Title: Proteins of whole Desulfovibrio ferrophilus IS5 cells

Desulfovibrio ferrophilus IS5 is a sulfate-reducing bacterium that corrodes metallic iron and is studied for its ability to take up electrons directly from a cathode. Whole cells were lysed with detergent and their proteins digested and identified by shotgun mass spectrometry against the strain's predicted proteome. The list combines the growth conditions examined, so it describes the cells in general, not any single condition.

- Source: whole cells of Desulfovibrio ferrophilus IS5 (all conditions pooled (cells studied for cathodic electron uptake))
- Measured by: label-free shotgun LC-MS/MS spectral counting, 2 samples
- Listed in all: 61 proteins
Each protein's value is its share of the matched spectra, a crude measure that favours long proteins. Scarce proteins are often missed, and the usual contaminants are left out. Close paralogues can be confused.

gene	description	share (%)	found in
DFE_3289	Pyruvate:ferredoxin oxidoreductase	9.3	2/2
DFE_2055	Dissimilatory adenylylsulfate reductase beta subunit	5.1	2/2
DFE_1517	Porin	5	2/2
DFE_0248	TusE/DsrC/DsvC family sulfur relay protein	4.4	2/2
groEL	Chaperonin GroEL	3.4	2/2
rplL	Large ribosomal subunit protein bL12	3.3	2/2
acpP	Acyl carrier protein	3.2	2/2
atpA	ATP synthase subunit alpha	2.9	2/2
rpsB	Small ribosomal subunit protein uS2	2.9	2/2
DFE_0854	inorganic diphosphatase	2.9	2/2
DFE_2054	sulfate adenylyltransferase	2.5	2/2
groES	Co-chaperonin GroES	2.4	2/2
DFE_1639	ABC transporter substrate binding protein	2.2	2/2
tuf	Elongation factor Tu	2.2	2/2
DFE_2699	Alanine dehydrogenase	2.2	2/2
infB	Translation initiation factor IF-2	2	2/2
DFE_1090	Periplasmic	1.9	2/2
DFE_2056	Adenylylsulfate reductase subunit alpha	1.9	2/2
DFE_2938	Polymer-forming cytoskeletal protein	1.9	2/2
rpsA	Small ribosomal subunit protein bS1	1.8	2/2
DFE_2741	Aldehyde ferredoxin oxidoreductase	1.8	2/2
DFE_3291	Glycolate oxidase, subunit GlcD	1.5	2/2
DFE_2310	Nitrate reductase subunit gamma	1.5	2/2
tpx	Thiol peroxidase	1.5	2/2
DFE_0298	Basic membrane lipoprotein	1.5	2/2
ackA	Acetate kinase	1.5	2/2
rplQ	Large ribosomal subunit protein bL17	1.5	2/2
dnaK	Chaperone protein DnaK	1.5	2/2
glnH	ABC transporter glutamine-binding protein glnH	1.5	2/2
DFE_2058	Quinone-interacting membrane-bound oxidoreductase	1.3	2/2
DFE_2454	Peptidyl-prolyl cis-trans isomerase C	1.2	2/2
DFE_1108	Zn-ribbon protein, possibly nucleic acid-binding protein	1	2/2
DFE_3330	Membrane protein involved in aromatic hydrocarbon degradation	1	2/2
rplW	Large ribosomal subunit protein uL23	1	2/2
gcvH	Glycine cleavage system H protein	1	2/2
rpoC	DNA-directed RNA polymerase subunit beta'	1	2/2
tyrS	Tyrosine--tRNA ligase	1	2/2
ftsH	ATP-dependent zinc metalloprotease FtsH	0.89	2/2
pnp	Polyribonucleotide nucleotidyltransferase	0.88	2/2
DFE_0082	Elongation factor G	0.87	2/2
leuB	3-isopropylmalate dehydrogenase	0.73	2/2
DFE_1897	2-amino-3,7-dideoxy-D-threo-hept-6-ulosonate synthase	0.72	2/2
rpsL	Small ribosomal subunit protein uS12	0.6	2/2
DFE_2411	Family 5 extracellular solute-binding protein	0.59	2/2
atpF	ATP synthase subunit b	0.59	2/2
DFE_1445	4Fe-4S ferredoxin	0.59	2/2
DFE_1590	SUF system FeS cluster assembly SufBD core domain-containing protein	0.59	2/2
DFE_1690	M18 family aminopeptidase	0.59	2/2
DFE_2005	Methyl-accepting chemotaxis sensory transducer with Pas/Pac sensor	0.59	2/2
DFE_2326	Phosphomethylpyrimidine synthase	0.59	2/2
DFE_2728	Aminotransferase	0.59	2/2
frr	Ribosome-recycling factor	0.45	1/2
fusA	Elongation factor G	0.44	2/2
DFE_1038	Sec translocon accessory complex subunit YajC	0.44	2/2
DFE_1010	Glutamine synthetase	0.44	2/2
DFE_2218	3-oxoacyl-[acyl-carrier-protein] reductase	0.44	2/2
gapA	Glyceraldehyde-3-phosphate dehydrogenase	0.44	2/2
DFE_2921	Desulfoferrodoxin	0.44	2/2
mreB	Cell shape-determining protein MreB	0.44	2/2
DFE_3000	Uncharacterized protein	0.44	2/2
DFE_0324	HAMP domain protein	0.43	1/2

The dissimilatory sulfate reduction pathway stands out: sulfate adenylyltransferase, both adenylylsulfate reductase subunits, the Qmo membrane complex and the DsrC sulfur relay protein all rank high. Pyruvate:ferredoxin oxidoreductase, which links carbon oxidation to ferredoxin reduction in these anaerobes, sits at the top alongside a porin, chaperonins and ribosomal proteins. Values are each protein's share of the spectra counted, not absolute amounts, and spectral counting favours the most abundant proteins.